Proteome of the young adult mouse left ventricle [1-458 of 4588]

Hearts from 3-month-old male C57BL/6J mice were perfused with cold saline and dissected into atria, ventricles and septum. This page covers the left ventricle, the chamber that pumps blood into the systemic circulation. Proteins were measured by label-free data-independent acquisition mass spectrometry.

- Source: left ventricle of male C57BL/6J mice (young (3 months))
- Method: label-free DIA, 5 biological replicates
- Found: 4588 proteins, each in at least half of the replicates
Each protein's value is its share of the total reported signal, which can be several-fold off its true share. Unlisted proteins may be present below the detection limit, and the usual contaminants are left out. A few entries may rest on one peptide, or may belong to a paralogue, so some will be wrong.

1. Myl3: 3.2%
2. Atp5f1a: 3%
3. Myh6: 3%
4. Myl2: 2.8%
5. Tpm1: 2.3%
6. Atp5f1b: 2.1%
7. Fabp3: 2%
8. Hbb-b1: 1.7%
9. Mdh2: 1.7%
10. Atp5mf: 1.5%
11. Mdh1: 1.4%
12. Idh2: 1.4%
13. H4c1: 1.4%
14. Mb: 1.2%
15. Aco2: 1.2%
16. Slc25a4: 1%
17. Tnnt2: 0.99%
18. Alb: 0.88%
19. Ndufa4: 0.87%
20. Hadhb: 0.85%
21. Ldhb: 0.82%
22. Atp2a2: 0.78%
23. Cs: 0.77%
24. Ckm: 0.76%
25. Cox6b1: 0.74%
26. Atp5pd: 0.72%
27. Actn2: 0.72%
28. Tnni3: 0.7%
29. Etfa: 0.69%
30. Acaa2: 0.66%
31. Cryab: 0.66%
32. Acta1: 0.64%
33. Atp5po: 0.63%
34. Gapdh: 0.6%
35. Ckmt2: 0.54%
36. Atp5f1d: 0.54%
37. Hadh: 0.53%
38. Acadm: 0.53%
39. Hba: 0.51%
40. Cox6c: 0.49%
41. Ndufa13: 0.48%
42. Hadha: 0.46%
43. Pdha1: 0.45%
44. Slc25a3: 0.44%
45. Dlst: 0.43%
46. Etfb: 0.42%
47. Idh3a: 0.42%
48. Vdac1: 0.42%
49. Acadl: 0.4%
50. Cycs: 0.4%
51. Aldoa: 0.39%
52. Atp5pb: 0.39%
53. Mybpc3: 0.37%
54. Mtatp8: 0.36%
55. Pygm: 0.33%
56. Ndufb8: 0.32%
57. Got2: 0.32%
58. Sdhb: 0.32%
59. Acsl1: 0.32%
60. Decr1: 0.31%
61. Ak1: 0.31%
62. Uqcrb: 0.31%
63. Uqcrc1: 0.31%
64. Atp5mj: 0.3%
65. Atp5f1c: 0.3%
66. Des: 0.29%
67. Cox4i1: 0.29%
68. Echs1: 0.28%
69. Uqcrc2: 0.28%
70. Eci1: 0.28%
71. Tnnc1: 0.27%
72. Mtco2: 0.27%
73. Sucla2: 0.26%
74. Pkm: 0.26%
75. Sdha: 0.25%
76. Ndufs1: 0.25%
77. Ldb3: 0.25%
78. Fh: 0.24%
79. Oxct1: 0.24%
80. Vdac2: 0.24%
81. Acads: 0.23%
82. Ndufs7: 0.23%
83. Eno3: 0.23%
84. Cpt1b: 0.23%
85. Ndufv1: 0.23%
86. Ndufa10: 0.22%
87. Pdhb: 0.22%
88. Ogdh: 0.2%
89. Actb/Actg1: 0.2%
90. Got1: 0.2%
91. Ndufb4: 0.2%
92. Etfdh: 0.2%
93. Tufm: 0.2%
94. Atp1a1: 0.19%
95. Fhl2: 0.19%
96. Acat1: 0.19%
97. Nme2: 0.19%
98. Ndufb11: 0.19%
99. Pgam2: 0.18%
100. Atp5mk: 0.18%
101. Ndufs3: 0.18%
102. Tpi1: 0.18%
103. Acadvl: 0.18%
104. Idh3g: 0.18%
105. Serpina1d: 0.17%
106. Cox7a1: 0.17%
107. Cox7c: 0.17%
108. Ndufa9: 0.17%
109. Ndufs2: 0.17%
110. Ttn: 0.16%
111. Atp5pf: 0.16%
112. Immt: 0.16%
113. Atp5mg: 0.15%
114. Ndufv2: 0.15%
115. Vdac3: 0.15%
116. Hspd1: 0.15%
117. Casq2: 0.15%
118. Hsp90ab1: 0.15%
119. Mtnd1: 0.15%
120. Hspe1: 0.14%
121. Nipsnap2: 0.14%
122. Hspa8: 0.14%
123. Ndufb7: 0.13%
124. Slc25a12: 0.13%
125. Slc25a11: 0.13%
126. Ndrg2: 0.13%
127. Srl: 0.13%
128. Pgk1: 0.13%
129. Prdx3: 0.13%
130. Myoz2: 0.12%
131. Prdx6: 0.12%
132. Atp5f1e: 0.12%
133. Ndufa12: 0.12%
134. Crat: 0.12%
135. Ywhaz: 0.12%
136. Pdlim5: 0.12%
137. Cox7a2: 0.11%
138. Macrod1: 0.11%
139. Slc25a5: 0.11%
140. Ndufb5: 0.11%
141. Ndufa3: 0.11%
142. Gstm2: 0.11%
143. Cd36: 0.11%
144. Suclg1: 0.11%
145. Sod2: 0.11%
146. Ppia: 0.11%
147. Sdhc: 0.11%
148. Coq9: 0.11%
149. Fth1: 0.11%
150. Vim: 0.11%
151. Chchd3: 0.11%
152. Eef1a2: 0.1%
153. Ivd: 0.1%
154. Cisd1: 0.1%
155. Acot2: 0.1%
156. Tf: 0.098%
157. Dlat: 0.098%
158. Ldha: 0.098%
159. Auh: 0.096%
160. Tubb4b: 0.096%
161. Cavin1: 0.096%
162. Gstm1: 0.096%
163. Cfl2: 0.094%
164. Aldh6a1: 0.093%
165. Hspb1: 0.092%
166. Apoa1: 0.092%
167. Phb1: 0.092%
168. Aldh2: 0.092%
169. Mtch2: 0.091%
170. Rps27a: 0.09%
171. Acot13: 0.089%
172. Apoo: 0.087%
173. Bdh1: 0.087%
174. Mt-Cyb: 0.086%
175. Samm50: 0.086%
176. Akr1b1: 0.085%
177. Slc25a20: 0.084%
178. Myom1: 0.084%
179. Prdx1: 0.083%
180. Hspa9: 0.083%
181. Gpi: 0.082%
182. Pygb: 0.082%
183. Ndufb3: 0.082%
184. Trim72: 0.081%
185. Hspa5: 0.081%
186. Pfn1: 0.075%
187. Atp5me: 0.075%
188. Msn: 0.074%
189. Slc25a13: 0.073%
190. Prdx2: 0.072%
191. Ndufs8: 0.072%
192. Mif: 0.072%
193. Ndufs4: 0.071%
194. Cav1: 0.07%
195. Prdx5: 0.07%
196. Cpt2: 0.07%
197. Hsd17b10: 0.07%
198. Phb2: 0.069%
199. Pfkm: 0.066%
200. Pgm1: 0.065%
201. Acad10: 0.065%
202. Uqcrfs1: 0.063%
203. Hspb6: 0.062%
204. Anxa5: 0.062%
205. Ephx2: 0.062%
206. Selenbp1: 0.061%
207. Anxa6: 0.06%
208. Adprhl1: 0.06%
209. Rab1b: 0.059%
210. Aqp1: 0.059%
211. Acss1: 0.058%
212. Mtfp1: 0.058%
213. Nebl: 0.058%
214. Ndufs5: 0.057%
215. Ndufb9: 0.057%
216. Ndufab1: 0.057%
217. Eci2: 0.057%
218. Hibch: 0.056%
219. Rpl27a: 0.056%
220. Txn: 0.056%
221. Gsta4: 0.056%
222. Cfl1: 0.055%
223. Rab6a: 0.053%
224. Cyc1: 0.051%
225. Bcat2: 0.051%
226. Gsto1: 0.051%
227. Fam162a: 0.05%
228. Eno1: 0.05%
229. Hint1: 0.05%
230. Eef2: 0.049%
231. Coq8a: 0.049%
232. Ywhae: 0.048%
233. Vcl: 0.048%
234. Lmna: 0.048%
235. Hk1: 0.047%
236. Ctsd: 0.047%
237. Dld: 0.047%
238. Pcca: 0.046%
239. Hspg2: 0.046%
240. Gnb2: 0.046%
241. Hnrnpa2b1: 0.045%
242. Hsd17b8: 0.045%
243. Rap1a/Rap1b: 0.043%
244. Sptan1: 0.042%
245. Pln: 0.042%
246. Naxe: 0.041%
247. Ech1: 0.041%
248. H2ac20/Hist2h2aa1: 0.04%
249. Nid1: 0.04%
250. Mgst3: 0.04%
251. Glud1: 0.04%
252. Ndufa5: 0.04%
253. Capza2: 0.039%
254. Tuba4a: 0.039%
255. Coq7: 0.039%
256. Ppp2r1a: 0.039%
257. Gstk1: 0.039%
258. Ak2: 0.038%
259. Rpl7: 0.038%
260. Gpx4: 0.038%
261. Col6a1: 0.038%
262. Rpl18: 0.037%
263. Hsdl2: 0.037%
264. Serpina1a/Serpina1c: 0.037%
265. Ndufa7: 0.037%
266. Arf5: 0.037%
267. Bckdhb: 0.037%
268. Mpc2: 0.036%
269. Lamb1: 0.036%
270. Mtnd4: 0.036%
271. Qdpr: 0.036%
272. Spr: 0.036%
273. Ndufa11: 0.036%
274. Oat: 0.036%
275. Lama2: 0.036%
276. Isoc2a: 0.036%
277. Suclg2: 0.035%
278. Atp1b1: 0.035%
279. Ckb: 0.035%
280. Glo1: 0.035%
281. Rps6: 0.035%
282. Ywhag: 0.035%
283. Clybl: 0.034%
284. Sdr39u1: 0.034%
285. Wdr1: 0.034%
286. Gyg1: 0.034%
287. Ethe1: 0.034%
288. Apool: 0.033%
289. Capzb: 0.033%
290. Sorbs2: 0.033%
291. Pebp1: 0.033%
292. Ryr2: 0.033%
293. Ugp2: 0.032%
294. Rps18: 0.032%
295. Rpl6: 0.032%
296. Bsg: 0.032%
297. Lamc1: 0.032%
298. Rpl26: 0.032%
299. Sar1b: 0.031%
300. Pzp: 0.031%
301. Bckdha: 0.031%
302. Vcp: 0.031%
303. Ftl1: 0.031%
304. Ppp2cb: 0.031%
305. Dnm1l: 0.031%
306. Hsp90b1: 0.031%
307. Abhd11: 0.03%
308. Rpl13: 0.03%
309. Ndufa6: 0.03%
310. Eef1d: 0.03%
311. Gatd3: 0.03%
312. Rac1: 0.03%
313. Pdk2: 0.029%
314. Pccb: 0.029%
315. Rpl14: 0.029%
316. Sptbn1: 0.029%
317. Prdx4: 0.029%
318. Grhpr: 0.029%
319. Flnc: 0.028%
320. Rpl11: 0.028%
321. Plec: 0.028%
322. Prxl2b: 0.028%
323. Slc16a1: 0.028%
324. Anxa2: 0.028%
325. Fkbp3: 0.028%
326. Cltc: 0.028%
327. Acadsb: 0.028%
328. Hpx: 0.027%
329. Serpinc1: 0.027%
330. Rps4x: 0.027%
331. Jup: 0.027%
332. Cox5b: 0.027%
333. Gna13: 0.027%
334. Dnaja3: 0.027%
335. Hk2: 0.027%
336. Mccc2: 0.027%
337. Ptges3: 0.026%
338. Hint2: 0.026%
339. Tmem65: 0.026%
340. Tomm40: 0.026%
341. Hnrnpa3: 0.026%
342. Rpl22: 0.026%
343. Mpi: 0.026%
344. Tgm2: 0.026%
345. Rpl4: 0.026%
346. Ak4: 0.026%
347. Adipoq: 0.025%
348. Dsp: 0.025%
349. Ttr: 0.025%
350. Mtx2: 0.025%
351. Col6a2: 0.025%
352. Afg3l2: 0.025%
353. Lonp1: 0.025%
354. Hspb7: 0.025%
355. Rack1: 0.025%
356. Ca2: 0.025%
357. Esd: 0.025%
358. Scp2: 0.024%
359. Nceh1: 0.024%
360. Vps26a: 0.024%
361. Aldh5a1: 0.024%
362. Sdhd: 0.024%
363. Ces1c: 0.024%
364. Plin3: 0.024%
365. Pdhx: 0.024%
366. Pkp2: 0.024%
367. Vwa8: 0.024%
368. Arf3/Arf1: 0.024%
369. Rps9: 0.024%
370. Uqcrq: 0.024%
371. Ehd4: 0.023%
372. Dstn: 0.023%
373. Serpina3k: 0.023%
374. Iars2: 0.023%
375. Fga: 0.023%
376. Aifm1: 0.023%
377. Sorbs1: 0.023%
378. Fbn1: 0.023%
379. Pdia3: 0.023%
380. Mccc1: 0.023%
381. Rpl12: 0.023%
382. Calr: 0.023%
383. Eef1g: 0.023%
384. Acyp2: 0.023%
385. Lrpprc: 0.022%
386. Acad9: 0.022%
387. Nexn: 0.022%
388. Fabp4: 0.022%
389. Col4a2: 0.022%
390. Ssbp1: 0.022%
391. Pcbp1: 0.022%
392. Ablim1: 0.022%
393. Dbt: 0.022%
394. Pdk1: 0.022%
395. Ran: 0.022%
396. Sgcg: 0.022%
397. Endog: 0.021%
398. Gdi2: 0.021%
399. Hhatl: 0.021%
400. Dhrs4: 0.021%
401. Sccpdh: 0.021%
402. Rpl24: 0.021%
403. Elob: 0.021%
404. Actn4: 0.021%
405. Mmut: 0.021%
406. Micos13: 0.021%
407. Eif5a: 0.02%
408. Ptgr2: 0.02%
409. Lamb2: 0.02%
410. Ehd2: 0.02%
411. Ehd1: 0.02%
412. Opa3: 0.02%
413. Lpl: 0.02%
414. Atp1a2: 0.02%
415. Kyat3: 0.02%
416. Pgam1: 0.02%
417. Cyb5b: 0.019%
418. Me3: 0.019%
419. Opa1: 0.019%
420. Rpl35: 0.019%
421. Ctnna1: 0.019%
422. Hdhd2: 0.019%
423. Obscn: 0.019%
424. Col15a1: 0.019%
425. Myl6: 0.019%
426. Rpl13a: 0.019%
427. Serpina1b: 0.019%
428. Ndufb10: 0.019%
429. Hspa4: 0.018%
430. Psmc1: 0.018%
431. Rps12: 0.018%
432. Rpl10l/Rpl10: 0.018%
433. Mlycd: 0.018%
434. Canx: 0.018%
435. Acad8: 0.018%
436. Rpl7a: 0.018%
437. Grpel1: 0.018%
438. Rplp0: 0.018%
439. Ube2v1: 0.018%
440. Rpl36: 0.018%
441. Trap1: 0.017%
442. Ywhah: 0.017%
443. Abracl: 0.017%
444. Ppib: 0.017%
445. Rpl10a: 0.017%
446. Letm1: 0.017%
447. Tagln2: 0.017%
448. Rab11b: 0.017%
449. Psma1: 0.017%
450. Adh5: 0.017%
451. Psme1: 0.017%
452. Aldh4a1: 0.017%
453. Timm13: 0.017%
454. Eef1b: 0.017%
455. Rpl9: 0.017%
456. Park7: 0.017%
457. Ppp1ca: 0.017%
458. Rps2: 0.017%

The most abundant proteins are sarcomeric components such as cardiac myosins, troponins and tropomyosin, together with ATP synthase and fatty-acid oxidation enzymes, as expected for a muscle that runs largely on mitochondrial fat oxidation. Hemoglobin and albumin show that some blood and plasma remained despite perfusion.